# Reep1 – Receptor expression-enhancing protein 1, Mus musculus

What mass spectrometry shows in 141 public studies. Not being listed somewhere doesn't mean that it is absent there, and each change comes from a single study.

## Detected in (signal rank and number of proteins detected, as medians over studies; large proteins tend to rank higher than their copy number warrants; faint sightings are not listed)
primary neurons	rank 910 of 9200 (1 study)
Hepa 1-6 cells	rank 1600 of 7800 (1 study)
quadriceps muscle	rank 1300 of 4200 (2 studies, 960 to 1700)
dorsal root ganglion	rank 1900 of 7900 (3 studies, 1100 to 2200)
midbrain	rank 1600 of 5100 (1 study)
frontal cortex	rank 1600 of 5400 (2 studies, 500 to 2800)
gastrocnemius muscle	rank 1400 of 4100 (3 studies, 1200 to 2300)
cortex	rank 1800 of 6700 (1 study)
hypothalamus	rank 1800 of 6300 (5 studies, 690 to 3700)
cultured hippocampal neurons	rank 1700 of 4400 (1 study)
forebrain	rank 2200 of 7600 (1 study)
spinal cord	rank 1500 of 3400 (4 studies, 1300 to 1900)
muscle	rank 1700 of 3500 (1 study)
brainstem	rank 2100 of 5000 (2 studies, 1400 to 2700)
cerebellum	rank 2300 of 6300 (4 studies, 680 to 3200)
cerebral cortex	rank 2400 of 6600 (9 studies, middle half 1400 to 3100)
prefrontal cortex	rank 2400 of 6200 (3 studies, 1700 to 3300)
hippocampus	rank 2300 of 5400 (22 studies, middle half 2100 to 2800)
tibialis anterior muscle	rank 1700 of 3000 (1 study)
striatum	rank 2500 of 6100 (6 studies, 400 to 3100)
brain	rank 2500 of 6000 (27 studies, middle half 2300 to 3100)
mixed forebrain culture	rank 1900 of 3300 (1 study)
nucleus pulposus	rank 2200 of 4300 (1 study)
cortical neurons	rank 2700 of 5800 (6 studies, 1000 to 5100)
skeletal muscle	rank 2200 of 3700 (7 studies, 1500 to 3300)
ventral tegmental area	rank 2100 of 3200 (1 study)
embryonic cerebral cortex	rank 2900 of 6200 (2 studies, 2600 to 3200)
hippocampal neurons	rank 3200 of 7300 (2 studies, 1800 to 4600)
corpus callosum	rank 2700 of 5100 (2 studies, 2000 to 3400)
hippocampal graft (Homo sapiens with Mus musculus)	rank 3400 of 7600 (1 study)
soleus muscle	rank 2700 of 4900 (2 studies, 2200 to 3200)
cortico-hippocampal neurons	rank 2400 of 3800 (1 study)
nucleus accumbens	rank 2900 of 5400 (1 study)
testis	rank 3200 of 6600 (6 studies, 1900 to 4600)
embryo head	rank 3500 of 7400 (1 study)
sciatic nerve	rank 3500 of 7000 (3 studies, 3500 to 3700)
thalamus	rank 3900 of 8800 (1 study)
retina	rank 3700 of 6800 (2 studies, 2700 to 4700)
spinal cord stem cell cultures	rank 4000 of 7700 (1 study)
subcutaneous adipose tissue	rank 4200 of 8700 (1 study)
diaphragm	rank 3600 of 6100 (1 study)
neural progenitor cells	rank 4000 of 6300 (1 study)
cardiomyocytes	rank 3800 of 5800 (2 studies, 3500 to 4200)
visceral adipose tissue	rank 4800 of 8700 (1 study)
kidney	rank 5300 of 11000 (1 study)
liver	rank 5500 of 11000 (1 study)
embryonic stem cells	rank 4700 of 7200 (1 study)
brown adipose tissue	rank 5300 of 7900 (1 study)
hepatoma cells	rank 6000 of 8600 (1 study)

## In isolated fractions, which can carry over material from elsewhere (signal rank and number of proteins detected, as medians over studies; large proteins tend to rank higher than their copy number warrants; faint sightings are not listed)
inferior colliculus, synaptosome-enriched P2 fraction	rank 1200 of 4700 (1 study)

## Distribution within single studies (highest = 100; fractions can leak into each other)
blastocyst 100, morula 32, 8-cell embryo 22
brain 100, kidney 35, liver 31
brain 100, skeletal muscle 62, stomach 9, heart 9, down to lung 6
dorsal root ganglion 100, dorsal spinal cord 84, sciatic nerve 48
fractions of neural stem cells: nucleus 100, whole 71, cytosol 48

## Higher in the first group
mouse oocytes and preimplantation embryos; 8-cell embryo vs 4-cell embryo: quantified only in 8-cell (n=3)
mouse embryonic fibroblasts and early iPSC colonies during reprogramming with Yamanaka factors; day 3 vs day 0 of reprogramming, CYLD-deficient: 2.8-fold (n=3)
primary myoblasts isolated from mouse gastrocnemius muscle and expanded in culture; ERK inhibitor (24 h) vs DMSO: 2.2-fold (n=3)
murine T cells; hypoxia vs normoxia, wild type: 2.1-fold (n=4)
testis of six-week-old male C57 mice; NHWD870 (4 mg/kg, 3 weeks) vs untreated: 1.5-fold (n=3)

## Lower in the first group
brain of C57BL/6J mice; 4 weeks vs 1 week of age: 1.8-fold (n=9)
brown adipose tissue of adult mice; germline Ucp1 knockout vs wild type: 4.3-fold (n=8)
cultured primary cortical neurons from mouse embryos (DIV7); glutamate (240 min) vs untreated: 1.6-fold (n=3)
mouse embryonic stem cells (E14TG2a) differentiated towards epiblast-like cells; 24 h of epiblast-like cell induction vs untreated: 3-fold (n=4)
mouse embryonic stem cells (E14TG2a) differentiated towards epiblast-like cells; 72 h of epiblast-like cell induction vs untreated: quantified only in 0 min (n=4)
hearts of mice; AAV wild-type Rbm20 vs PBS, in wild-type mice: 1.6-fold (n=4)

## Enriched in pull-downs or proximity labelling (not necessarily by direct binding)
streptavidin pull-downs of biotinylated proteins from isolated cortical blood vessels of adult mice with astrocyte-specific AAV expression; astrocyte TurboID endfoot pull-down vs tdTomato control pull-down, both PBS-injected: quantified only in TurboID PBS (n=3)
streptavidin pull-downs from L3-L5 dorsal root ganglia of adult mice fed biotin water; Advillin-Cre TurboID vs Cre-negative control, both given biotin water: quantified only in TurboID neurons (n=8)

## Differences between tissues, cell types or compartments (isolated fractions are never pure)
Mus musculus; brain capillary fraction vs whole brain lysate: 2.1-fold lower (n=4)
Mus musculus; isolated brain endothelial cells vs full brain tissue: 10-fold lower (n=4)
Mus musculus; cerebellum vs frontal cortex: 1.6-fold lower (n=8)
Mus musculus; kidney vs brain: 2.9-fold lower (n=2)
Mus musculus; liver vs brain: 3.2-fold lower (n=2)
mouse neural stem cells; nucleus vs cytosol: 2.1-fold higher (n=4)